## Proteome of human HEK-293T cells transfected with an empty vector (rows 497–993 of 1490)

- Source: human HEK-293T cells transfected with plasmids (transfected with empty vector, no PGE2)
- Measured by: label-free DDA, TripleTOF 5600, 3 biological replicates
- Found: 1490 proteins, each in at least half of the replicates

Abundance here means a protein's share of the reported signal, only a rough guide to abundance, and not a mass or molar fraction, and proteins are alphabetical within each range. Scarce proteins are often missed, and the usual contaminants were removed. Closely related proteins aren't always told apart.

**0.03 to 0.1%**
ABCF2 (ATP-binding cassette sub-family F member 2); ANP32E (Acidic leucine-rich nuclear phosphoprotein 32 family member E); ASNS (Asparagine synthetase [glutamine-hydrolyzing]); ATP1A1 (Sodium/potassium-transporting ATPase subunit alpha-1); ATP5PD (ATP synthase peripheral stalk subunit d, mitochondrial); CAPRIN1 (Caprin-1); CAPZB (F-actin-capping protein subunit beta); CLIC1 (Chloride intracellular channel protein 1); COX5A (Cytochrome c oxidase subunit 5A, mitochondrial); DBI (Acyl-CoA-binding protein); DLD (Dihydrolipoyl dehydrogenase, mitochondrial); EIF3E (Eukaryotic translation initiation factor 3 subunit E); EWSR1 (RNA-binding protein EWS); HADHB (Trifunctional enzyme subunit beta, mitochondrial); HARS1 (Histidine--tRNA ligase, cytoplasmic); HDLBP (Vigilin); HYOU1 (Hypoxia up-regulated protein 1); NUTF2 (Nuclear transport factor 2); PGM1 (Phosphoglucomutase-1); PSMC1 (26S proteasome regulatory subunit 4); PSMD2 (26S proteasome non-ATPase regulatory subunit 2); PSMD6 (26S proteasome non-ATPase regulatory subunit 6); RSL1D1 (Ribosomal L1 domain-containing protein 1).
SNU13 (NHP2-like protein 1); TPM4 (Tropomyosin alpha-4 chain); TXNDC17 (Thioredoxin domain-containing protein 17); UBE2V1 (Ubiquitin-conjugating enzyme E2 variant 1); UPF1 (Regulator of nonsense transcripts 1); UQCRC1 (Cytochrome b-c1 complex subunit 1, mitochondrial).

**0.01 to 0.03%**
ABCF1 (ATP-binding cassette sub-family F member 1); ABRACL (Costars family protein ABRACL); ACADM (Medium-chain specific acyl-CoA dehydrogenase, mitochondrial); ACAT2 (Acetyl-CoA acetyltransferase, cytosolic); ACIN1 (Apoptotic chromatin condensation inducer in the nucleus); ACO2 (Aconitate hydratase, mitochondrial); ACOT7 (Cytosolic acyl coenzyme A thioester hydrolase); ACP1 (Low molecular weight phosphotyrosine protein phosphatase); ACTR1A (Alpha-centractin); ACTR2 (Actin-related protein 2); ACTR3 (Actin-related protein 3); ADAR (Double-stranded RNA-specific adenosine deaminase); ADH5 (Alcohol dehydrogenase class-3); ADSL (Adenylosuccinate lyase).
ADSS2 (Adenylosuccinate synthetase isozyme 2); AGL (Glycogen debranching enzyme); AHNAK (Neuroblast differentiation-associated protein AHNAK); AIMP1 (Aminoacyl tRNA synthase complex-interacting multifunctional protein 1); AK1 (Adenylate kinase isoenzyme 1); AKR1A1 (Aldo-keto reductase family 1 member A1); ALDH1B1 (Aldehyde dehydrogenase X, mitochondrial); ALDH2 (Aldehyde dehydrogenase, mitochondrial); ALDH7A1 (Alpha-aminoadipic semialdehyde dehydrogenase); ALDH9A1 (4-trimethylaminobutyraldehyde dehydrogenase); ALDOC (Fructose-bisphosphate aldolase C); ANXA7 (Annexin A7); AP2B1 (AP-2 complex subunit beta); ARCN1 (Coatomer subunit delta).
ARPC1A (Actin-related protein 2/3 complex subunit 1A); ARPC2 (Actin-related protein 2/3 complex subunit 2); ARPC3 (Actin-related protein 2/3 complex subunit 3); ARPC4 (Actin-related protein 2/3 complex subunit 4); ATP1B3 (Sodium/potassium-transporting ATPase subunit beta-3); ATP5F1D (ATP synthase F(1) complex subunit delta, mitochondrial); ATP5ME (ATP synthase F(0) complex subunit e, mitochondrial); ATP5PB (ATP synthase peripheral stalk subunit b, mitochondrial); ATP5PF (ATP synthase peripheral stalk subunit F6, mitochondrial); ATP6V1A (V-type proton ATPase catalytic subunit A); BANF1 (Barrier-to-autointegration factor); BCCIP (BRCA2 and CDKN1A-interacting protein); BCLAF1 (Bcl-2-associated transcription factor 1); BLMH (Bleomycin hydrolase).
BPNT1 (3'(2'),5'-bisphosphate nucleotidase 1); BRIX1 (Ribosome biogenesis protein BRX1 homolog); BSG (Basigin); CALU (Calumenin); CAPZA1 (F-actin-capping protein subunit alpha-1); CBS (Cystathionine beta-synthase); CBX5 (Chromobox protein homolog 5); CCDC124 (Coiled-coil domain-containing protein 124); CDC5L (Cell division cycle 5-like protein); CDKN2A (Cyclin-dependent kinase inhibitor 2A); CFL2 (Cofilin-2); CHD4 (Chromodomain-helicase-DNA-binding protein 4); CIRBP (Cold-inducible RNA-binding protein); CKMT1A (Creatine kinase U-type, mitochondrial).
CLTA (Clathrin light chain A); CNN3 (Calponin-3); COPB1 (Coatomer subunit beta); COPG1 (Coatomer subunit gamma-1); COPS2 (COP9 signalosome complex subunit 2); COPS4 (COP9 signalosome complex subunit 4); CORO1C (Coronin-1C); COX5B (Cytochrome c oxidase subunit 5B, mitochondrial); COX6B1 (Cytochrome c oxidase subunit 6B1); COX7A2 (Cytochrome c oxidase subunit 7A2, mitochondrial); CPOX (Oxygen-dependent coproporphyrinogen-III oxidase, mitochondrial); CPSF6 (Cleavage and polyadenylation specificity factor subunit 6); CSNK2A1/CSNK2A3 (Casein kinase II subunit alpha); CSNK2B (Casein kinase II subunit beta).
CSTB (Cystatin-B); CTSD (Cathepsin D); CTTN (Src substrate cortactin); DARS2 (Aspartate--tRNA ligase, mitochondrial); DAZAP1 (DAZ-associated protein 1); DBN1 (Drebrin); DCTN2 (Dynactin subunit 2); DCTPP1 (dCTP pyrophosphatase 1); DDOST (Dolichyl-diphosphooligosaccharide--protein glycosyltransferase 48 kDa subunit); DDX18 (ATP-dependent RNA helicase DDX18); DDX19A/DDX19B (ATP-dependent RNA helicase DDX19A); DDX39A (ATP-dependent RNA helicase DDX39A); DDX46 (Probable ATP-dependent RNA helicase DDX46); DDX6 (Probable ATP-dependent RNA helicase DDX6).
DEK (Protein DEK); DFFA (DNA fragmentation factor subunit alpha); DHX30 (ATP-dependent RNA helicase DHX30); DIS3 (Exosome complex exonuclease RRP44); DKC1 (H/ACA ribonucleoprotein complex subunit DKC1); DLST (Dihydrolipoyllysine-residue succinyltransferase component of 2-oxoglutarate dehydrogenase complex, mitochondrial); DNAJA2 (DnaJ homolog subfamily A member 2); DNAJC7 (DnaJ homolog subfamily C member 7); DNAJC8 (DnaJ homolog subfamily C member 8); DNM2 (Dynamin-2); DNPH1 (5-hydroxymethyl-dUMP N-hydrolase); DRG1 (Developmentally-regulated GTP-binding protein 1); DSG2 (Desmoglein-2); DSTN (Destrin).
DTYMK (Thymidylate kinase); DYNC1LI1 (Cytoplasmic dynein 1 light intermediate chain 1); DYNLL1 (Dynein light chain 1, cytoplasmic); DYNLRB1/DYNLRB2 (Dynein light chain roadblock-type 1); EDF1 (Endothelial differentiation-related factor 1); EEF1A2 (Elongation factor 1-alpha 2); EEF1E1 (Eukaryotic translation elongation factor 1 epsilon-1); EIF2S2 (Eukaryotic translation initiation factor 2 subunit 2); EIF3G (Eukaryotic translation initiation factor 3 subunit G); EIF3H (Eukaryotic translation initiation factor 3 subunit H); EIF3K (Eukaryotic translation initiation factor 3 subunit K); EIF3L (Eukaryotic translation initiation factor 3 subunit L); EIF3M (Eukaryotic translation initiation factor 3 subunit M); EIF4B (Eukaryotic translation initiation factor 4B).
EIF4E (Eukaryotic translation initiation factor 4E); EIF5B (Eukaryotic translation initiation factor 5B); EIF6 (Eukaryotic translation initiation factor 6); ELOB (Elongin-B); ENAH (Protein enabled homolog); ERP44 (Endoplasmic reticulum resident protein 44); FAM50A (Protein FAM50A); FARSA (Phenylalanine--tRNA ligase alpha subunit); FEN1 (Flap endonuclease 1); FH (Fumarate hydratase, mitochondrial); FHL1 (Four and a half LIM domains protein 1); FSCN1 (Fascin); FTH1 (Ferritin heavy chain); FUBP3 (Far upstream element-binding protein 3).
FXR1 (RNA-binding protein FXR1); G3BP2 (Ras GTPase-activating protein-binding protein 2); G6PD (Glucose-6-phosphate 1-dehydrogenase); GAR1 (H/ACA ribonucleoprotein complex subunit 1); GDI1 (Rab GDP dissociation inhibitor alpha); GLOD4 (Glyoxalase domain-containing protein 4); GLUD1/GLUD2 (Glutamate dehydrogenase 1, mitochondrial); GNL3 (Guanine nucleotide-binding protein-like 3); GOT1 (Aspartate aminotransferase, cytoplasmic); GPS1 (COP9 signalosome complex subunit 1); GRB2 (Growth factor receptor-bound protein 2); GRPEL1 (GrpE protein homolog 1, mitochondrial); GRWD1 (Glutamate-rich WD repeat-containing protein 1); GSN (Gelsolin).
GSPT1 (Eukaryotic peptide chain release factor GTP-binding subunit ERF3A); GSR (Glutathione reductase, mitochondrial); GSTO1 (Glutathione S-transferase omega-1); GTPBP4 (GTP-binding protein 4); H1-0 (Histone H1.0); H1-10 (Histone H1.10); H2AC1/H2AX (Histone H2A type 1-A); HADH (Hydroxyacyl-coenzyme A dehydrogenase, mitochondrial); HAT1 (Histone acetyltransferase type B catalytic subunit); HCFC1 (Host cell factor 1); HDGF (Hepatoma-derived growth factor); HK1 (Hexokinase-1); HMCN1 (Hemicentin-1); HNRNPH2 (Heterogeneous nuclear ribonucleoprotein H2).
HNRNPH3 (Heterogeneous nuclear ribonucleoprotein H3); HSP90AB4P (Putative heat shock protein HSP 90-beta 4); HSPA4L (Heat shock 70 kDa protein 4L); HSPB1 (Heat shock protein beta-1); HTATSF1 (17S U2 SnRNP complex component HTATSF1); IDE (Insulin-degrading enzyme); IDH1 (Isocitrate dehydrogenase [NADP] cytoplasmic); IDH3A (Isocitrate dehydrogenase [NAD] subunit alpha, mitochondrial); IPO4 (Importin-4); JPT1 (Jupiter microtubule associated homolog 1); JPT2 (Jupiter microtubule associated homolog 2); KCTD12 (BTB/POZ domain-containing protein KCTD12); KIF5B (Kinesin-1 heavy chain); LAMP2 (Lysosome-associated membrane glycoprotein 2).
LAP3 (Cytosol aminopeptidase); LARP1 (La-related protein 1); LMNB2 (Lamin-B2); LRRC47 (Leucine-rich repeat-containing protein 47); LSM3 (U6 snRNA-associated Sm-like protein LSm3); LSM4 (U6 snRNA-associated Sm-like protein LSm4); LUC7L3 (Luc7-like protein 3); MAGOH (Protein mago nashi homolog); MANF (Mesencephalic astrocyte-derived neurotrophic factor); MAP2K1 (Dual specificity mitogen-activated protein kinase kinase 1); MAP4 (Microtubule-associated protein 4); MAPK1 (Mitogen-activated protein kinase 1); MAT2B (Methionine adenosyltransferase 2 subunit beta); MCTS1 (Malignant T-cell-amplified sequence 1).
MRI1 (Methylthioribose-1-phosphate isomerase); MRPL12 (Large ribosomal subunit protein bL12m); MRTO4 (mRNA turnover protein 4 homolog); MSH2 (DNA mismatch repair protein Msh2); MT-CO2 (Cytochrome c oxidase subunit 2); MTA2 (Metastasis-associated protein MTA2); MTAP (S-methyl-5'-thioadenosine phosphorylase); MTPN (Myotrophin); MYH10 (Myosin-10); NAA10 (N-alpha-acetyltransferase 10); NAA50 (N-alpha-acetyltransferase 50); NARS1 (Asparagine--tRNA ligase, cytoplasmic); NAT10 (RNA cytidine acetyltransferase); NDUFA8 (NADH dehydrogenase [ubiquinone] 1 alpha subcomplex subunit 8).
NDUFAB1 (Acyl carrier protein, mitochondrial); NDUFS3 (NADH dehydrogenase [ubiquinone] iron-sulfur protein 3, mitochondrial); NEFM (Neurofilament medium polypeptide); NMT1 (Glycylpeptide N-tetradecanoyltransferase 1); NOLC1 (Nucleolar and coiled-body phosphoprotein 1); NOP2 (28S rRNA (cytosine(4447)-C(5))-methyltransferase); NOP56 (Nucleolar protein 56); NPM3 (Nucleoplasmin-3); NSF (Vesicle-fusing ATPase); NSUN2 (RNA cytosine C(5)-methyltransferase NSUN2); NTPCR (Cancer-related nucleoside-triphosphatase); NUDT21 (Cleavage and polyadenylation specificity factor subunit 5); NUDT4B/NUDT11/NUDT10/… (Diphosphoinositol polyphosphate phosphohydrolase NUDT4B); NUDT5 (ADP-sugar pyrophosphatase).
NUMA1 (Nuclear mitotic apparatus protein 1); NUP93 (Nuclear pore complex protein Nup93); OTUB1 (Ubiquitin thioesterase OTUB1); PABPN1 (Polyadenylate-binding protein 2); PAFAH1B1 (Platelet-activating factor acetylhydrolase IB subunit beta); PAFAH1B2 (Platelet-activating factor acetylhydrolase IB subunit alpha2); PCMT1 (Protein-L-isoaspartate(D-aspartate) O-methyltransferase); PDAP1 (28 kDa heat- and acid-stable phosphoprotein); PDHA1 (Pyruvate dehydrogenase E1 component subunit alpha, somatic form, mitochondrial); PDLIM1 (PDZ and LIM domain protein 1); PEPD (Xaa-Pro dipeptidase); PES1 (Pescadillo homolog); PFAS (Phosphoribosylformylglycinamidine synthase); PFDN5 (Prefoldin subunit 5).
PIN4 (Peptidyl-prolyl cis-trans isomerase NIMA-interacting 4); PITPNB (Phosphatidylinositol transfer protein beta isoform); PNN (Pinin); PPIG (Peptidyl-prolyl cis-trans isomerase G); PPIH (Peptidyl-prolyl cis-trans isomerase H); PPM1G (Protein phosphatase 1G); PPP2CA/PPP2CB (Serine/threonine-protein phosphatase 2A catalytic subunit alpha isoform); PRKAR2A (cAMP-dependent protein kinase type II-alpha regulatory subunit); PRPSAP2 (Phosphoribosyl pyrophosphate synthase-associated protein 2); PSIP1 (PC4 and SFRS1-interacting protein); PSMA2 (Proteasome subunit alpha type-2); PSMB2 (Proteasome subunit beta type-2); PSMB3 (Proteasome subunit beta type-3); PSMB4 (Proteasome subunit beta type-4).
PSMB6 (Proteasome subunit beta type-6); PSMB7 (Proteasome subunit beta type-7); PSMD10 (26S proteasome non-ATPase regulatory subunit 10); PSMD13 (26S proteasome non-ATPase regulatory subunit 13); PSMD14 (26S proteasome non-ATPase regulatory subunit 14); PSMD4 (26S proteasome non-ATPase regulatory subunit 4); PSMD7 (26S proteasome non-ATPase regulatory subunit 7); PSMD8 (26S proteasome non-ATPase regulatory subunit 8); PSME1 (Proteasome activator complex subunit 1); PSMF1 (Proteasome inhibitor PI31 subunit); PSPC1 (Paraspeckle component 1); PYCR2 (Pyrroline-5-carboxylate reductase 2); RALY (RNA-binding protein Raly); RBBP7 (Histone-binding protein RBBP7).
RBM12 (RNA-binding protein 12); RBM25 (RNA-binding protein 25); RBM3 (RNA-binding protein 3); RBM39 (RNA-binding protein 39); RBM4/RBM4B (RNA-binding protein 4); RBM8A (RNA-binding protein 8A); RCN1 (Reticulocalbin-1); RHOA/RHOC (Transforming protein RhoA); RNH1 (Ribonuclease inhibitor); RNPEP (Aminopeptidase B); RNPS1 (RNA-binding protein with serine-rich domain 1); RO60 (RNA-binding protein RO60); RPA2 (Replication protein A 32 kDa subunit); RPA3 (Replication protein A 14 kDa subunit).
RPL29 (Large ribosomal subunit protein eL29); RPL36A/RPL36AL (Large ribosomal subunit protein eL42); RPL37A (Large ribosomal subunit protein eL43); RPL39P5/RPL39 (Putative ribosomal protein eL39-like 5); RPN2 (Dolichyl-diphosphooligosaccharide--protein glycosyltransferase subunit 2); RPS15 (Small ribosomal subunit protein uS19); RRP1B (Ribosomal RNA processing protein 1 homolog B); RTRAF (RNA transcription, translation and transport factor protein); S100A11 (Protein S100-A11); SAE1 (SUMO-activating enzyme subunit 1); SAFB (Scaffold attachment factor B1); SBDS (Ribosome maturation protein SBDS); SDHA (Succinate dehydrogenase [ubiquinone] flavoprotein subunit, mitochondrial); SDHB (Succinate dehydrogenase [ubiquinone] iron-sulfur subunit, mitochondrial).
SEC23A (Protein transport protein Sec23A); SEPTIN7 (Septin-7); SEPTIN9 (Septin-9); SF1 (Splicing factor 1); SF3B6 (Splicing factor 3B subunit 6); SFXN1 (Sideroflexin-1); SGTA (Small glutamine-rich tetratricopeptide repeat-containing protein alpha); SLC25A3 (Solute carrier family 25 member 3); SLC3A2 (Amino acid transporter heavy chain SLC3A2); SLIRP (SRA stem-loop-interacting RNA-binding protein, mitochondrial); SMARCA5 (SWI/SNF-related matrix-associated actin-dependent regulator of chromatin subfamily A member 5); SMC1A (Structural maintenance of chromosomes protein 1A); SMC2 (Structural maintenance of chromosomes protein 2); SMC4 (Structural maintenance of chromosomes protein 4).
SMU1 (WD40 repeat-containing protein SMU1); SNRNP40 (U5 small nuclear ribonucleoprotein 40 kDa protein); SNRPA (U1 small nuclear ribonucleoprotein A); SNRPA1 (U2 small nuclear ribonucleoprotein A'); SNRPB2 (U2 small nuclear ribonucleoprotein B''); SNRPC (U1 small nuclear ribonucleoprotein C); SNRPF (Small nuclear ribonucleoprotein F); SNRPG/SNRPGP15 (Small nuclear ribonucleoprotein G); SNX2 (Sorting nexin-2); SNX3 (Sorting nexin-3); SOD2 (Superoxide dismutase [Mn], mitochondrial); SPTBN1 (Spectrin beta chain, non-erythrocytic 1); SRI (Sorcin); SRP14 (Signal recognition particle 14 kDa protein).
SRP68 (Signal recognition particle subunit SRP68); SRRT (Serrate RNA effector molecule homolog); SRSF10 (Serine/arginine-rich splicing factor 10); SRSF11 (Serine/arginine-rich splicing factor 11); SRSF9 (Serine/arginine-rich splicing factor 9); SSR1 (Translocon-associated protein subunit alpha); STAM (Signal transducing adapter molecule 1); STAU1 (Double-stranded RNA-binding protein Staufen homolog 1); STOML2 (Stomatin-like protein 2, mitochondrial); STRBP (Spermatid perinuclear RNA-binding protein); SUGT1 (Protein SGT1 homolog); SYNE1 (Nesprin-1); TARDBP (TAR DNA-binding protein 43); TBC1D15 (TBC1 domain family member 15).
TBCB (Tubulin-folding cofactor B); TBCE (Tubulin-specific chaperone E); TCEA1 (Transcription elongation factor A protein 1); TCERG1 (Transcription elongation regulator 1); TCOF1 (Treacle protein); TFAM (Transcription factor A, mitochondrial); TFG (Protein TFG); TFRC (Transferrin receptor protein 1); THRAP3 (Thyroid hormone receptor-associated protein 3); TIMM13 (Mitochondrial import inner membrane translocase subunit Tim13); TIMM8A (Mitochondrial import inner membrane translocase subunit Tim8 A); TMPO (Lamina-associated polypeptide 2, isoforms beta/gamma); TMSB10 (Thymosin beta-10); TNPO1 (Transportin-1).
TOMM22 (Mitochondrial import receptor subunit TOM22 homolog); TOMM34 (Mitochondrial import receptor subunit TOM34); TOMM70 (Mitochondrial import receptor subunit TOM70); TPD52L2 (Tumor protein D54); TRA2A (Transformer-2 protein homolog alpha); TRA2B (Transformer-2 protein homolog beta); TRMT10C (tRNA methyltransferase 10 homolog C); TTLL12 (Tubulin--tyrosine ligase-like protein 12); TUBB6 (Tubulin beta-6 chain); TXLNA (Alpha-taxilin); UBAP2L (Ubiquitin-associated protein 2-like); UBE2D3/UBE2D2 (Ubiquitin-conjugating enzyme E2 D3); UBE2I (SUMO-conjugating enzyme UBC9); UBE2K (Ubiquitin-conjugating enzyme E2 K).
UBE2M (NEDD8-conjugating enzyme Ubc12); UBQLN1 (Ubiquilin-1); UCHL3 (Ubiquitin carboxyl-terminal hydrolase isozyme L3); UCHL5 (Ubiquitin carboxyl-terminal hydrolase isozyme L5); UMPS (Uridine 5'-monophosphate synthase); USP14 (Ubiquitin carboxyl-terminal hydrolase 14); USP5 (Ubiquitin carboxyl-terminal hydrolase 5); VARS1 (Valine--tRNA ligase); VAT1 (Synaptic vesicle membrane protein VAT-1 homolog); VBP1 (Prefoldin subunit 3); VDAC3 (Non-selective voltage-gated ion channel VDAC3); VPS35 (Vacuolar protein sorting-associated protein 35); VTA1 (Vacuolar protein sorting-associated protein VTA1 homolog); WARS1 (Tryptophan--tRNA ligase, cytoplasmic).
WDR77 (Methylosome protein WDR77); YTHDF2 (YTH domain-containing family protein 2); YWHAH (14-3-3 protein eta); ZNF207 (BUB3-interacting and GLEBS motif-containing protein ZNF207); ZNF326 (DBIRD complex subunit ZNF326); ZW10 (Centromere/kinetochore protein zw10 homolog).

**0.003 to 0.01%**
AASDHPPT (L-aminoadipate-semialdehyde dehydrogenase-phosphopantetheinyl transferase); ACTL6A (Actin-like protein 6A); AIMP2 (Aminoacyl tRNA synthase complex-interacting multifunctional protein 2); ANXA11 (Annexin A11); AP1M1 (AP-1 complex subunit mu-1); AP2A2 (AP-2 complex subunit alpha-2); APMAP (Adipocyte plasma membrane-associated protein); ATP2A2 (Sarcoplasmic/endoplasmic reticulum calcium ATPase 2); ATP6V1B2 (V-type proton ATPase subunit B, brain isoform); BAG6 (Large proline-rich protein BAG6); BCAP31 (B-cell receptor-associated protein 31); BLVRA (Biliverdin reductase A); BLVRB (Flavin reductase (NADPH)); CCAR1 (Cell division cycle and apoptosis regulator protein 1); CDV3 (Protein CDV3 homolog); CKAP4 (Cytoskeleton-associated protein 4); CMPK1 (UMP-CMP kinase); CNPY2 (Protein canopy homolog 2).
COPE (Coatomer subunit epsilon); CRKL (Crk-like protein); CSTF2 (Cleavage stimulation factor subunit 2); CUTA (Protein CutA); CYC1 (Cytochrome c1, heme protein, mitochondrial); DLAT (Dihydrolipoyllysine-residue acetyltransferase component of pyruvate dehydrogenase complex, mitochondrial); DNAJB1 (DnaJ homolog subfamily B member 1); DNM1L (Dynamin-1-like protein); DNMT1 (DNA (cytosine-5)-methyltransferase 1); ECI1 (Enoyl-CoA delta isomerase 1, mitochondrial); EIF2A (Eukaryotic translation initiation factor 2A); EIF3J (Eukaryotic translation initiation factor 3 subunit J); EIF4G2 (Eukaryotic translation initiation factor 4 gamma 2); ELOC (Elongin-C); EML4 (Echinoderm microtubule-associated protein-like 4); EPB41L2 (Band 4.1-like protein 2); FAM98B (Protein FAM98B); FDPS (Farnesyl pyrophosphate synthase).
FTSJ3 (pre-rRNA 2'-O-ribose RNA methyltransferase FTSJ3); GLUL (Glutamine synthetase); GMFB (Glia maturation factor beta); GNB1 (Guanine nucleotide-binding protein G(I)/G(S)/G(T) subunit beta-1); GRSF1 (G-rich sequence factor 1); GSTM3 (Glutathione S-transferase Mu 3); H1-3 (Histone H1.3); HACD3 (Very-long-chain (3R)-3-hydroxyacyl-CoA dehydratase 3); HDAC1 (Histone deacetylase 1); HNRNPUL1 (Heterogeneous nuclear ribonucleoprotein U-like protein 1); HNRNPUL2 (Heterogeneous nuclear ribonucleoprotein U-like protein 2); IARS2 (Isoleucine--tRNA ligase, mitochondrial); ILKAP (Integrin-linked kinase-associated serine/threonine phosphatase 2C); KPNA6 (Importin subunit alpha-7); KRT8 (Keratin, type II cytoskeletal 8); LAMP1 (Lysosome-associated membrane glycoprotein 1); LAMTOR5 (Ragulator complex protein LAMTOR5); LRRC40 (Leucine-rich repeat-containing protein 40).
MARCKS (Myristoylated alanine-rich C-kinase substrate); MARCKSL1 (MARCKS-related protein); MKI67 (Proliferation marker protein Ki-67); MTHFD1L (Monofunctional C1-tetrahydrofolate synthase, mitochondrial); MTHFD2 (Bifunctional methylenetetrahydrofolate dehydrogenase/cyclohydrolase, mitochondrial); MYBBP1A (Myb-binding protein 1A); MYDGF (Myeloid-derived growth factor); MYG1 (MYG1 exonuclease); NAMPT (Nicotinamide phosphoribosyltransferase); NANS (N-acetylneuraminate-9-phosphate synthase); NDUFS1 (NADH-ubiquinone oxidoreductase 75 kDa subunit, mitochondrial); NSFL1C (NSFL1 cofactor p47); PAFAH1B3 (Platelet-activating factor acetylhydrolase IB subunit alpha1); PBDC1 (Protein PBDC1); PGLS (6-phosphogluconolactonase); PHF5A (PHD finger-like domain-containing protein 5A); PHF6 (PHD finger protein 6); PIN1 (Peptidyl-prolyl cis-trans isomerase NIMA-interacting 1).
PPAT (Amidophosphoribosyltransferase); PPID (Peptidyl-prolyl cis-trans isomerase D); PPP1R7 (Protein phosphatase 1 regulatory subunit 7); PPP2R2A (Serine/threonine-protein phosphatase 2A 55 kDa regulatory subunit B alpha isoform); PRKAR1A (cAMP-dependent protein kinase type I-alpha regulatory subunit); RAE1 (mRNA export factor RAE1); RDX (Radixin); RECQL (ATP-dependent DNA helicase Q1); SCP2 (Sterol carrier protein 2); SF3B5 (Splicing factor 3B subunit 5); SMARCC1 (SWI/SNF complex subunit SMARCC1); SMC3 (Structural maintenance of chromosomes protein 3); SRP72 (Signal recognition particle subunit SRP72); SSR4 (Translocon-associated protein subunit delta); THOC3 (THO complex subunit 3); TIMM44 (Mitochondrial import inner membrane translocase subunit TIM44); TP53 (Cellular tumor antigen p53); TRMT112 (Multifunctional methyltransferase subunit TRM112-like protein).
TSNAX (Translin-associated protein X); TTC1 (Tetratricopeptide repeat protein 1); TXNDC12 (Thioredoxin domain-containing protein 12); UFC1 (Ubiquitin-fold modifier-conjugating enzyme 1); WDR1 (WD repeat-containing protein 1); XRN2 (5'-3' exoribonuclease 2); ZC3H15 (Zinc finger CCCH domain-containing protein 15); ZRANB2 (Zinc finger Ran-binding domain-containing protein 2).